# rpsF, Small ribosomal subunit protein bS6, Bacteroides thetaiotaomicron [Q8A5S5]

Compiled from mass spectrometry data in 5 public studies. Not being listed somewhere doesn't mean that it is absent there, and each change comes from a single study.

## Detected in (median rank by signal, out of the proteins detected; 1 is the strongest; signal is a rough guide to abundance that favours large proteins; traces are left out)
• cultured cells [rank 200 of 1900 (4 studies, 73 to 640)]
• cultured cells (Bacteroides thetaiotaomicron with Agathobacter rectalis) [rank 540 of 2000 (1 study)]

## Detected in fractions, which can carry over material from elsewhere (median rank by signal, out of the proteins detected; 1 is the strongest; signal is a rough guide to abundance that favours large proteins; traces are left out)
• cultured cells, membranes [rank 220 of 3200 (1 study)]

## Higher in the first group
• mucin vs glucose as sole carbon source [Bacteroides thetaiotaomicron VPI-5482 cultures in minimal medium]: 2.1x (n=3)
• soy protein vs glucose as sole carbon source [Bacteroides thetaiotaomicron VPI-5482 cultures in minimal medium]: 1.9x (n=3)

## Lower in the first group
• rokA deletion in ppGpp0 background vs ppGpp0 alone [whole cells of Bacteroides thetaiotaomicron VPI-5482]: 1.6x (n=6)